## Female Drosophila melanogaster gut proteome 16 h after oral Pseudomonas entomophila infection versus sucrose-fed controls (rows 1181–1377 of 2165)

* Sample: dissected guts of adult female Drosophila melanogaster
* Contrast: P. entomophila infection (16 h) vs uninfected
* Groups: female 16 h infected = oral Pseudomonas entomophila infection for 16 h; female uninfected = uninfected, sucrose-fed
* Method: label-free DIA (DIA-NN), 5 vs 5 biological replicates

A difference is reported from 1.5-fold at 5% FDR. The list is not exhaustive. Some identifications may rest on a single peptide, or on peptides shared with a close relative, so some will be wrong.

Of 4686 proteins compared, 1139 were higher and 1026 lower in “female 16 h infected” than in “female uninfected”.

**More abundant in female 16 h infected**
gene name	name	matched species	fold change	replicates agreeing
cN-IIIB	7-methylguanosine phosphate-specific 5'-nucleotidase	Drosophila melanogaster	2x	5/5
SecS	O-phosphoseryl-tRNA(Sec) selenium transferase	Drosophila melanogaster	2x	3/3
CG3558	FHIP family protein CG3558	Drosophila melanogaster	2x	4/4
qkr58E-1	GH05812p	Drosophila melanogaster	2x	5/5
sta	Small ribosomal subunit protein uS2	Drosophila melanogaster	2x	5/5
Dmel\CG31974	Uncharacterized protein, isoform D	Drosophila melanogaster	2x	5/5
Fatp3	Fatty acid transport protein 3, isoform A	Drosophila melanogaster	2x	5/5
Dmel\CG3071	U3 small nucleolar RNA-associated protein 15 homolog	Drosophila melanogaster	2x	5/5
RPA1	Replication protein A 70 kDa DNA-binding subunit	Drosophila melanogaster	2x	5/5
62D9.a	GH16463p	Drosophila melanogaster	2x	5/5
Dmel\CG6479	FI08815p	Drosophila melanogaster	2x	3/3
HDAC1	Histone deacetylase HDAC1	Drosophila melanogaster	2x	5/5
kst	Karst, isoform E	Drosophila melanogaster	2x	5/5
Dmel\CG10512	Uncharacterized protein, isoform A	Drosophila melanogaster	2x	5/5
ebi	F-box-like/WD repeat-containing protein ebi	Drosophila melanogaster	2x	5/5
mAcon2	Aconitate hydratase, mitochondrial	Drosophila melanogaster	2x	5/5
Dmel\CG5080	LD34147p	Drosophila melanogaster	2x	5/5
Tom70	FI03495p	Drosophila melanogaster	2x	5/5
Gdh	Glutamate dehydrogenase, mitochondrial	Drosophila melanogaster	2x	5/5
ArfGAP3	ADP-ribosylation factor GTPase activating protein 3, isoform H	Drosophila melanogaster	2x	5/5
cmb	Combover, isoform A	Drosophila melanogaster	2x	5/5
Caf1-55	Chromatin assembly factor 1 p55 subunit	Drosophila melanogaster	2x	5/5
LRR	Leucine-rich repeat, isoform F	Drosophila melanogaster	2x	5/5
Gp93	Heat shock protein 83	Drosophila melanogaster	2x	5/5
CG7477	RE59232p	Drosophila melanogaster	2x	3/3
Dmel\CG6028	GH23390p	Drosophila melanogaster	2x	5/5
CPT2	Carnitine palmitoyltransferase 2	Drosophila melanogaster	2x	5/5
Dmel\CG4849	116 kDa U5 small nuclear ribonucleoprotein component	Drosophila melanogaster	2x	5/5
sqd	RNA-binding protein squid	Drosophila melanogaster	2x	5/5
Dmel\CG1486	Pyridoxal-dependent decarboxylase domain-containing protein 1	Drosophila melanogaster	2x	5/5
sni	LD36273p	Drosophila melanogaster	2x	5/5
Cp190	Centrosome-associated zinc finger protein Cp190	Drosophila melanogaster	1.9x	5/5
Dlc90F	Dynein light chain Tctex-type	Drosophila melanogaster	1.9x	5/5
Dmel\CG6726	N-acyl-aliphatic-L-amino acid amidohydrolase	Drosophila melanogaster	1.9x	5/5
Yp2	Vitellogenin-2	Drosophila melanogaster	1.9x	5/5
ATP6AP2	ATPase H(+)-transporting accessory protein 2	Drosophila melanogaster	1.9x	5/5
eIF2gamma	Eukaryotic translation initiation factor 2 subunit 3	Drosophila melanogaster	1.9x	5/5
nuoC	NADH-quinone oxidoreductase subunit C/D	Pseudomonas entomophila	1.9x	5/5
Dmel\CG8778	SD19268p	Drosophila melanogaster	1.9x	5/5
Dmel\CG2794	PfkB domain-containing protein	Drosophila melanogaster	1.9x	5/5
Dmel\CG8132	omega-amidase	Drosophila melanogaster	1.9x	5/5
puml	Pummelig, isoform A	Drosophila melanogaster	1.9x	5/5
clu	Protein clueless	Drosophila melanogaster	1.9x	5/5
ND-AGGG	GEO11417p1	Drosophila melanogaster	1.9x	5/5
anon-WO0172774.89	Uncharacterized protein, isoform A	Drosophila melanogaster	1.9x	5/5
AspRS	Aspartate--tRNA ligase, cytoplasmic	Drosophila melanogaster	1.9x	5/5
Lamtor1	Ragulator complex protein LAMTOR1	Drosophila melanogaster	1.9x	5/5
Pgk	Phosphoglycerate kinase	Drosophila melanogaster	1.9x	5/5
SdhA	Succinate dehydrogenase [ubiquinone] flavoprotein subunit, mitochondrial	Drosophila melanogaster	1.9x	5/5
Ar5	LD24679p	Drosophila melanogaster	1.9x	5/5
Vps36	Vacuolar protein-sorting-associated protein 36	Drosophila melanogaster	1.9x	5/5
dgt1	KAT8 regulatory NSL complex subunit 2	Drosophila melanogaster	1.9x	4/4
Roe1	GrpE protein homolog, mitochondrial	Drosophila melanogaster	1.9x	5/5
DhpD	Guanine deaminase	Drosophila melanogaster	1.9x	5/5
Dmel\CG1416	LD43819p	Drosophila melanogaster	1.9x	5/5
MEP-1	MEP-1, isoform A	Drosophila melanogaster	1.9x	5/5
mtd	Mustard, isoform V	Drosophila melanogaster	1.9x	5/5
gfzf	GST-containing FLYWCH zinc-finger protein	Drosophila melanogaster	1.9x	5/5
GstT2	Glutathione S transferase T2	Drosophila melanogaster	1.9x	5/5
CG7137	Ribosomal RNA-processing protein 8	Drosophila melanogaster	1.9x	5/5
RhoGAP15B	Rho GTPase activating protein at 15B, isoform C	Drosophila melanogaster	1.9x	5/5
Herc4	HECT and RLD domain containing E3 ubiquitin ligase 4, isoform C	Drosophila melanogaster	1.9x	5/5
EG:BACH48C10.5	Uncharacterized protein, isoform F	Drosophila melanogaster	1.9x	5/5
Mtpalpha	Enoyl-CoA hydratase	Drosophila melanogaster	1.9x	5/5
Dmel\CG1142	RE53401p	Drosophila melanogaster	1.9x	5/5
Prx2	Peroxiredoxin 2	Drosophila melanogaster	1.9x	5/5
Enoph	Enolase-phosphatase E1	Drosophila melanogaster	1.9x	5/5
PpV	Serine/threonine-protein phosphatase 6 catalytic subunit	Drosophila melanogaster	1.9x	5/5
Dmel\CG6567	Palmitoyl-protein hydrolase	Drosophila melanogaster	1.9x	5/5
CG32486	Zinc finger TRAF-type-containing protein 1 homolog	Drosophila melanogaster	1.9x	5/5
Atg16	Autophagy-related 16, isoform F	Drosophila melanogaster	1.9x	5/5
CG6712	Probable ribosome production factor 1	Drosophila melanogaster	1.9x	5/5
alpha-PheRS	Phenylalanine--tRNA ligase alpha subunit	Drosophila melanogaster	1.9x	5/5
TrpRS	Tryptophan--tRNA ligase	Drosophila melanogaster	1.9x	5/5
Rab3GAP1	Rab3 GTPase-activating protein catalytic subunit	Drosophila melanogaster	1.9x	5/5
GNBP3	Gram-negative bacteria-binding protein 3	Drosophila melanogaster	1.9x	5/5
pit	Probable ATP-dependent RNA helicase pitchoune	Drosophila melanogaster	1.9x	5/5
Smyd5	Histone-lysine N-trimethyltransferase SMYD5	Drosophila melanogaster	1.9x	5/5
r	Multifunctional protein r	Drosophila melanogaster	1.9x	5/5
alpha-Est9	Carboxylic ester hydrolase	Drosophila melanogaster	1.9x	5/5
NKCC	GH09711p	Drosophila melanogaster	1.9x	2/2
Gbeta13F	Guanine nucleotide-binding protein subunit beta-1	Drosophila melanogaster	1.9x	5/5
Golgin245	Golgin-245	Drosophila melanogaster	1.9x	5/5
Slh	Protein sly1 homolog	Drosophila melanogaster	1.9x	5/5
dUTPase	Deoxyuridine 5'-triphosphate nucleotidohydrolase	Drosophila melanogaster	1.9x	5/5
Dmel\CG6984	Enoyl-CoA hydratase domain-containing protein 3, mitochondrial	Drosophila melanogaster	1.9x	5/5
pins	LD33695p	Drosophila melanogaster	1.9x	5/5
Mcm7	DNA replication licensing factor Mcm7	Drosophila melanogaster	1.9x	5/5
Mcm6	DNA replication licensing factor Mcm6	Drosophila melanogaster	1.9x	3/3
dy	Dusky	Drosophila melanogaster	1.9x	3/3
clt	Cricklet	Drosophila melanogaster	1.9x	5/5
Glyctk	Glycerate kinase	Drosophila melanogaster	1.9x	5/5
Setd3	Actin-histidine N-methyltransferase	Drosophila melanogaster	1.9x	5/5
CG10417	Probable protein phosphatase CG10417	Drosophila melanogaster	1.9x	5/5
GCS2beta	Glucosidase 2 subunit beta	Drosophila melanogaster	1.9x	5/5
blw	ATP synthase subunit alpha, mitochondrial	Drosophila melanogaster	1.9x	5/5
Usp5	Ubiquitin carboxyl-terminal hydrolase	Drosophila melanogaster	1.9x	5/5
Afg3l2	AFG3 like matrix AAA peptidase subunit 2, isoform A	Drosophila melanogaster	1.9x	5/5

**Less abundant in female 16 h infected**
gene	name	fold change	replicates agreeing
Rpi	Ribose-5-phosphate isomerase	2.1x	5/5
mRpL33	Large ribosomal subunit protein bL33m	2.1x	5/5
pk	Protein prickle	2x	3/3
Dmel\CG14615	RE68036p	2x	5/5
Dmel\CG6878	Reactive oxygen species modulator 1	2x	5/5
Pex11ab	Peroxin 11	2x	5/5
Mrgn1	RING-type E3 ubiquitin transferase	2x	5/5
Hsp70Ab/Hsp70Aa	Major heat shock 70 kDa protein Ab	2x	5/5
Dmel\CG6329	Protein quiver	2x	3/3
CG9524	Uncharacterized protein, isoform B	2x	4/4
Ada2b	Transcriptional adapter 2b	2x	4/4
TORIP	LD31235p	2x	5/5
MBD-like	Methyl-CpG binding domain protein-like, isoform C	2x	5/5
Frq2	Frequenin-2	2x	5/5
Dmel\CG9380	MIP09469p	2x	5/5
Vps24	GH14561p	2x	5/5
CG40146	RE48874p	2x	4/4
EG:BACR42I17.2	EG:BACR42I17.2 protein	2x	5/5
mRpL45	Large ribosomal subunit protein mL45	2x	5/5
RpL26	GEO07453p1	2x	5/5
CG32669	Putative sodium-dependent multivitamin transporter	2x	5/5
BcDNA:GH22993	Elongation of very long chain fatty acids protein	2x	5/5
Dmel\CG16953	GH12359p	2x	5/5
Dmel\CG11857	Uncharacterized protein, isoform C	2x	5/5
mim	Missing-in-metastasis, isoform F	2x	4/4
Dmel\CG7966	Methanethiol oxidase	2x	5/5
CG6153	PITH domain-containing protein CG6153	2x	5/5
Rsf1	RNA-binding protein Rsf1	2x	5/5
EG:103E12.2	GH18858p	2x	5/5
CG31367	Uncharacterized protein, isoform C	2x	5/5
Dmel\CG12848	IP05433p	2x	5/5
Dmel\CG13014	RE09848p	2x	5/5
Tspo	GH02075p	2x	5/5
MagR	Iron-sulfur cluster assembly 1 homolog, mitochondrial	2x	5/5
CG30279	GH11358p	2x	5/5
Tsp42El	Tetraspanin	2x	2/2
Obp83cd	Odorant-binding protein 83cd	2x	5/5
Pu	GTP cyclohydrolase 1	2x	4/4
Jabba	Jabba, isoform C	2x	2/2
Dmel\CG11961	FXNA-like protease	2x	5/5
PHGPx	Glutathione peroxidase	2x	5/5
RpL24	Large ribosomal subunit protein eL24	2x	5/5
Cnep1r2	Nuclear envelope phosphatase-regulatory subunit 1 homolog	2x	3/3
PDCD-5	GEO07442p1	2x	5/5
Dmel\CG8925	Uncharacterized protein, isoform A	2x	3/3
Vha16-1	V-type proton ATPase 16 kDa proteolipid subunit c	2x	5/5
Trs33	Trafficking protein particle complex subunit 6B	2x	4/4
ry	Xanthine dehydrogenase	2x	5/5
Mekk1	Mekk1, isoform B	2x	5/5
CT19169	GH09241p	2x	5/5
ubl	Ubiquitin-like protein 5	2x	5/5
eIF4G2	Eukaryotic translation initiation factor 4G2, isoform A	2x	4/4
Tsp42Ei	Tetraspanin	2x	3/3
Papst2	Adenosine 3'-phospho 5'-phosphosulfate transporter 2	2x	3/3
Indy	Protein I'm not dead yet	2x	5/5
Dmel\CG3163	LD24355p	1.9x	5/5
CG30291	CDK5RAP3 protein homolog	1.9x	5/5
cl	Thioredoxin domain-containing protein 17	1.9x	5/5
Tsp42Ef	Tetraspanin	1.9x	5/5
Mpv17	Mitochondrial inner membrane protein Mpv17	1.9x	4/4
Stam	Jak pathway signal transduction adaptor molecule	1.9x	5/5
svr	Carboxypeptidase D	1.9x	3/3
Dmel\CG15674	Uncharacterized protein, isoform A	1.9x	5/5
Dmel\CG9903	P3 protein	1.9x	5/5
CG17931	Putative SERF-like protein	1.9x	5/5
RpS27A/RpL40	Ubiquitin-ribosomal protein eS31 fusion protein	1.9x	5/5
Rbpn-5	LD23155p	1.9x	5/5
Dmel\CG4115	LD12305p	1.9x	5/5
Naxe	NAD(P)H-hydrate epimerase	1.9x	5/5
Dmel\CG10375	LD07883p	1.9x	5/5
cu	Nocturnin	1.9x	5/5
mRpL32	Large ribosomal subunit protein bL32m	1.9x	5/5
Sat	SD26038p	1.9x	5/5
COX4	Cytochrome c oxidase subunit 4	1.9x	5/5
Q9VA71	FI19924p1	1.9x	5/5
Dmel\CG9399	Mitochondrial pyruvate carrier	1.9x	5/5
Cyp4p2	Probable cytochrome P450 4p2	1.9x	5/5
Dmel\CG9497	Uncharacterized protein, isoform A	1.9x	5/5
Noa36	Zinc finger protein 330 homolog	1.9x	5/5
EG:171E4.4	GEO08311p1	1.9x	3/3
Nop17l	Protein kintoun	1.9x	4/4
Cyp4d1	Cytochrome P450 4d1	1.9x	5/5
Oatp33Ea	Solute carrier organic anion transporter family member	1.9x	5/5
mRpS5	Mitochondrial ribosomal protein S5, isoform A	1.9x	5/5
Cdk12	Cyclin-dependent kinase 12	1.9x	4/4
CG5822	LP22840p	1.9x	5/5
anon-21Cb	IP13529p	1.9x	5/5
Dmel\CG17272	Myosin-2 essential light chain	1.9x	5/5
CG13364	Translation machinery-associated protein 7 homolog	1.9x	5/5
SLIRP1	GEO13361p1	1.9x	5/5
Dmel\CG14095	Uncharacterized protein	1.9x	4/4
Fitm2	Acyl-coenzyme A diphosphatase FITM2	1.9x	5/5
ND-B14	NADH dehydrogenase [ubiquinone] 1 alpha subcomplex subunit 6	1.9x	5/5
hyx	Hyrax	1.9x	5/5
Gpkow	FI23980p1	1.9x	5/5
kis	Kismet, isoform C	1.9x	5/5
mRpS24	Small ribosomal subunit protein uS3m	1.9x	5/5
l(3)neo7	U6 snRNA-associated Sm-like protein LSm8	1.9x	4/4
PEK	Eukaryotic translation initiation factor 2-alpha kinase	1.9x	5/5